## Ctsd – Cathepsin D, Rattus norvegicus

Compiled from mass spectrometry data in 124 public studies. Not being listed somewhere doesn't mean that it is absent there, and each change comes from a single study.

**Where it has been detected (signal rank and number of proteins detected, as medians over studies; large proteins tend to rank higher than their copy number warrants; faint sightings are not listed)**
  prefrontal cortex [no. 4 of 64 (1 study)]
  dorsal striatum [no. 5 of 66 (1 study)]
  NR8383 cells [no. 47 of 3700 (2 studies, 30 to 64)]
  amygdala [no. 7 of 76 (1 study)]
  hypothalamus [no. 8 of 77 (1 study)]
  NR8383 macrophages [no. 43 of 1300 (1 study)]
  cultured neuronal cells [no. 130 of 6300 (1 study)]
  saliva [no. 44 of 360 (1 study)]
  INS-1E cells [no. 200 of 6300 (2 studies, 190 to 220)]
  neurointermediate lobe of pituitary [no. 240 of 7400 (2 studies, 200 to 270)]
  lateral septum [no. 180 of 3800 (1 study)]
  RCS cells [no. 190 of 3400 (1 study)]
  atrial cardiomyocytes [no. 220 of 4400 (1 study)]
  prostate [no. 230 of 3900 (1 study)]
  submandibular gland [no. 260 of 4700 (1 study)]
  bone marrow mesenchymal stromal cells [no. 340 of 7300 (1 study)]
  INS-1 832/13 cells [no. 230 of 3200 (1 study)]
  frontal cortex [no. 330 of 5800 (2 studies, 110 to 540)]
  cardiomyocytes [no. 260 of 3500 (4 studies, 160 to 400)]
  Sertoli cells [no. 300 of 4400 (1 study)]
  spinal cord [no. 340 of 5500 (4 studies, 250 to 410)]
  urine [no. 200 of 1900 (1 study)]
  PC12 cells [no. 280 of 3600 (3 studies, 67 to 1100)]
  trigeminal ganglion [no. 330 of 4800 (1 study)]
  skin [no. 140 of 780 (1 study)]
  cardiomyocyte-neuron co-culture [no. 250 of 2500 (1 study)]
  cerebral cortex [no. 360 of 3900 (1 study)]
  left atrium [no. 450 of 5600 (1 study)]
  heart ventricle [no. 280 of 2100 (1 study)]
  right atrium [no. 490 of 5700 (1 study)]
  brain [no. 370 of 3100 (6 studies, 290 to 950)]
  left ventricle [no. 510 of 5400 (1 study)]
  lung [no. 500 of 5100 (3 studies, 290 to 600)]
  heart left ventricle [no. 400 of 3300 (5 studies, 300 to 650)]
  ovary [no. 350 of 2400 (1 study)]
  cortical neurons [no. 420 of 3300 (2 studies, 380 to 460)]
  right ventricle [no. 440 of 3200 (2 studies, 360 to 520)]
  thymus [no. 500 of 3800 (1 study)]
  spleen [no. 420 of 2600 (1 study)]
  kidney [no. 530 of 4000 (6 studies, 360 to 780)]
  astrocytes [no. 400 of 2200 (2 studies, 270 to 530)]
  kidney tubules [no. 660 of 5900 (1 study)]
  spinal dorsal horn [no. 360 of 1700 (1 study)]
  medial prefrontal cortex [no. 580 of 4500 (1 study)]
  heart [no. 400 of 2100 (13 studies, middle half 380 to 470)]
  glomerulus [no. 740 of 6200 (1 study)]
  oligodendrocyte precursor cells [no. 550 of 3400 (1 study)]
  testis [no. 520 of 3000 (4 studies, 170 to 960)]
  cochlea [no. 420 of 2000 (1 study)]
  medial amygdala [no. 640 of 4500 (1 study)]
  colon [no. 410 of 1800 (1 study)]
  INS-1 cells [no. 680 of 5000 (1 study)]
  nucleus accumbens [no. 660 of 4600 (3 studies, 9 to 710)]
  R28 cells [no. 640 of 4200 (1 study)]
  liver [no. 590 of 3300 (12 studies, middle half 470 to 700)]
  hippocampus [no. 650 of 4000 (11 studies, middle half 570 to 690)]
  cardiac fibroblasts [no. 560 of 2800 (1 study)]
  muscle [no. 410 of 1400 (1 study)]
  neocortex [no. 630 of 3300 (1 study)]
  liver microtissues [no. 330 of 880 (1 study)]
  skeletal muscle [no. 610 of 2600 (2 studies, 460 to 760)]
  gastrocnemius muscle [no. 250 of 400 (1 study)]
  ependymal cells [no. 440 of 1100 (1 study)]
  visual cortex [no. 570 of 1900 (1 study)]
  bronchoalveolar lavage fluid [no. 280 of 470 (1 study)]
  retina [no. 350 of 690 (1 study)]
  spermatocytes [no. 970 of 4300 (1 study)]
  cerebrospinal fluid [no. 420 of 730 (2 studies, 210 to 620)]
  C6 cells [no. 540 of 1100 (2 studies, 320 to 750)]
  primary hepatocytes [no. 870 of 2200 (1 study)]
  spermatids [no. 1300 of 4200 (1 study)]
  cerebellar white matter [no. 1500 of 4900 (1 study)]
  plantaris muscle [no. 710 of 1100 (1 study)]
  cerebellum molecular layer [no. 2200 of 5100 (1 study)]
  primitive heart tube [no. 2700 of 7100 (1 study)]
  heart primordium [no. 3300 of 7200 (1 study)]

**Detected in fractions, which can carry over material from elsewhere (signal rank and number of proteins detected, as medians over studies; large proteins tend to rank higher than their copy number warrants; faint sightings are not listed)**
  NR8383 cells, culture medium [no. 13 of 450 (1 study)]
  NR8383 macrophages, culture medium [no. 19 of 540 (1 study)]
  INS-1E cells, membranes [no. 110 of 9300 (1 study)]
  cultured neuronal cells, culture medium [no. 160 of 2900 (1 study)]
  cardiomyocytes, membranes and myofilaments [no. 120 of 1500 (1 study)]
  PC12 cells, culture medium [no. 150 of 1600 (2 studies, 93 to 210)]
  outer renal cortex, depleted of abundant proteins [no. 180 of 1500 (1 study)]
  juxtamedullary renal cortex, depleted of abundant proteins [no. 180 of 1500 (1 study)]
  frontal cortex, synaptosomes [no. 390 of 6700 (1 study)]
  right ventricle, mitochondria [no. 270 of 2500 (1 study)]
  striatum, membranes [no. 320 of 2400 (1 study)]
  neonatal ventricular myocytes, culture medium [no. 160 of 620 (1 study)]
  INS-1E cells, nucleus [no. 740 of 9300 (1 study)]
  prefrontal cortex, synaptosol [no. 240 of 850 (1 study)]
  prefrontal cortex, synaptosomes [no. 380 of 1800 (1 study)]
  cultured neurons, membranes [no. 480 of 2300 (1 study)]
  liver, microsomes [no. 870 of 5400 (1 study)]
  hippocampus, synaptoneurosomes [no. 740 of 3800 (1 study)]
  L6 myoblasts, membranes [no. 1200 of 6200 (1 study)]
  INS-1E cells, cytoplasm [no. 1600 of 6800 (1 study)]

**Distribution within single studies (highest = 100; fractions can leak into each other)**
  kidney 100, lung 92, skeletal muscle 57, testis 44
  fractions of INS-1E cells: membranes 100, whole 55, nucleus 24, cytoplasm 6

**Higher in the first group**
  MCAO with 7 days reperfusion vs sham — right cerebral cortex of adult rats — 4.1× (n=4)
  MCAO with 14 days reperfusion vs sham — right cerebral cortex of adult rats — 2.5× (n=4)
  NHE6 knockout vs wild type — hippocampus of young (1.5-month-old) male rats — 1.4× (n=7)
  NHE6 knockout vs wild type — hippocampus of 8.5-month-old male rats — 1.6× (n=7)
  3 days of differentiation vs undifferentiated myoblasts — membrane-enriched fraction of rat L6 myoblast cell line differentiated into myotubes — 2.5× (n=3)
  7-day myotubes vs undifferentiated myoblasts — membrane-enriched fraction of rat L6 myoblast cell line differentiated into myotubes — 2× (n=3)
  morphine (10 mg/kg daily, 10 days) vs saline control — liver microsomal fraction of adult male Wistar rats — 1.7× (n=3)
  24 h after oleic acid vs before treatment — lung tissue of rats — 1.8× (n=3)
  ATG5 knockout vs wild type — rat PC12 cells (total cell lysate) — 1.7× (n=3)

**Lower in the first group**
  bile acid diet (1% w/w, 10 days) vs control diet — colonic epithelial cells isolated from male Wistar Munich rats — 1.3× (n=5)

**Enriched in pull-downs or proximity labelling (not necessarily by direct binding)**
  UV crosslinking vs no UV, after pacSph labelling — streptavidin pull-downs of pacSph-labelled sphingolipid-protein complexes from Sgpl1-knockout rat Ins1E cells — 11× (n=4, technical repeats)

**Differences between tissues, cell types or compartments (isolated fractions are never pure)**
  synaptic vesicle fraction vs synaptosome fraction — Rattus norvegicus brain — 4.9× lower (n=3)
  cardiac fibroblasts vs cardiomyocytes — Rattus norvegicus — 1.7× lower (n=3)
  defect callus with scaffold vs contralateral bone, non-diabetic rats, 21 days — femoral bone tissue of rats — 1.4× higher (n=4)
  defect callus with scaffold vs contralateral bone, diabetic rats, 21 days — femoral bone tissue of rats — 1.4× higher (n=4)
  cytoplasm vs total lysate — Rattus norvegicus INS-1E cells — 11× lower (n=3)
  nucleus vs total lysate — Rattus norvegicus INS-1E cells — 2.3× lower (n=3)
  leg muscle vs kidney — Rattus norvegicus — 1.6× lower (n=4)
  testis vs liver, both fresh frozen — Rattus norvegicus — 1.8× lower (n=4)
  testis vs kidney — Rattus norvegicus — 2.2× lower (n=4)